Title: yraA (Putative cysteine protease YraA), Bacillus subtilis

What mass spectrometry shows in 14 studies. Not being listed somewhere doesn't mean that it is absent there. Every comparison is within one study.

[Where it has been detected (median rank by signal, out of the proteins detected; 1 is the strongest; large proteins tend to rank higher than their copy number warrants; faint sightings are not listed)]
• spores and germinating cells — #160 of 1500 (1 study)
• pellicle biofilm — #430 of 2500 (1 study)
• cultured cells — #460 of 1600 (9 studies, middle half 340 to 480)
• spores — #760 of 1300 (1 study)

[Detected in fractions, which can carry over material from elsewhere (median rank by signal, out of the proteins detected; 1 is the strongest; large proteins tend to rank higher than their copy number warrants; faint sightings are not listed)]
• cultured cells, cytosol — #240 of 930 (2 studies, 230 to 240)

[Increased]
• Bacillus subtilis PY79 wild-type cells | 3% ethanol (60 min) vs untreated | 5-fold (n=3)
• Bacillus subtilis PY79 cells with clean deletion of rsbRA-rsbS and all other stressosome components | 3% ethanol (60 min) vs untreated, in stressosome deletion strain | 5.6-fold (n=3)
• Bacillus subtilis PY79 cells with stop codons in rsbRA and rsbS and deletion of other stressosome components | 3% ethanol (60 min) vs untreated, in rsbRA/rsbS stop-codon strain | 5.4-fold (n=3)
• Bacillus subtilis cultures grown in LB medium at 37 °C | 15 min at 54 °C vs before heat shock, wild type | 3.4-fold (n=3)
• Bacillus subtilis cultures grown in LB medium at 37 °C | 30 min at 54 °C vs before heat shock, wild type | 2.9-fold (n=3)
• Bacillus subtilis cultures grown in LB medium at 37 °C | 60 min at 54 °C vs before heat shock, wild type | 2.5-fold (n=3)
• Bacillus subtilis cultures grown in LB medium at 37 °C | 15 min at 54 °C vs before heat shock, ymcA deletion | 4.1-fold (n=3); this study has 2 more such comparisons
• pellicle biofilm of Bacillus subtilis NCIB 3610 | 20 h vs 8 h of biofilm growth | 1.7-fold (n=3)
• pellicle biofilm of Bacillus subtilis NCIB 3610 | 32 h vs 8 h of biofilm growth | 2.4-fold (n=3)